== Rnf19a – E3 ubiquitin-protein ligase RNF19A, Mus musculus [P50636] ==

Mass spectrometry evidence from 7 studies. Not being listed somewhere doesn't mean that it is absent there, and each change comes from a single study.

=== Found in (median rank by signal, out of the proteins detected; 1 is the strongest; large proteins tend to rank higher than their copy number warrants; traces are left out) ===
E0771 cells: #3400 of 6000 (1 study)
MIN6 cells: #5800 of 8300 (1 study)

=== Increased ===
CD3/CD28 activation for 24 h vs non-stimulated, empty vector, in primary CD4+ T cells from mice transduced with an empty vector: 4.1-fold (n=4)
CD3/CD28 activation for 48 h vs non-stimulated, empty vector, in primary CD4+ T cells from mice transduced with an empty vector: 4-fold (n=4)
CD3/CD28 stimulation for 48 h vs not stimulated, Foxk1 knockout, in CD8+ T cells from wild-type mice: 6-fold (n=4)
6-AN/Cys@ZIF-8 (24 h) vs untreated, in mouse Hepa1-6 hepatoma cells: 1.8-fold (n=4)
osmotic stress (sucrose 450 mosm/L, 24 h) vs control medium, both mock transfected, in mouse embryonic fibroblast (MEF) cells: quantified only in mock osmotic (n=5)

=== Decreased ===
FOXK1 overexpression vs empty vector, both activated with CD3/CD28 for 24 h, in primary CD4+ T cells from mice transduced with a Foxk1 vector vs primary CD4+ T cells from mice transduced with an empty vector: 1.8-fold (n=4)
liver-specific Lonp1 knockout vs wild type, in liver of mice: 2.6-fold (n=3)